Title: Thaumatin-like protein (VIT_02s0025g04310) in Vitis vinifera

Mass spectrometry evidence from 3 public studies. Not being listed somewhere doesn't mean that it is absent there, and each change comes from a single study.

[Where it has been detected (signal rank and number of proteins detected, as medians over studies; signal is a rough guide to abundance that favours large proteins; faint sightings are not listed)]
- leaf (Vitis vinifera with Grapevine red blotch virus)  rank 240 of 2400 (1 study)
- leaf petiole  rank 590 of 3900 (1 study)
- leaf petiole (Vitis vinifera with Grapevine red blotch virus)  rank 640 of 4000 (1 study)
- leaf  rank 640 of 2300 (1 study)
- berry skin (Vitis vinifera with Vitis berlandieri with Vitis riparia)  rank 480 of 1000 (1 study)

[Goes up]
- veraison vs pre-veraison [berry mesocarp of Niagara Rosada grapevine]: 43× (n=3)
- post-veraison vs pre-veraison [berry mesocarp of Niagara Rosada grapevine]: 59× (n=3)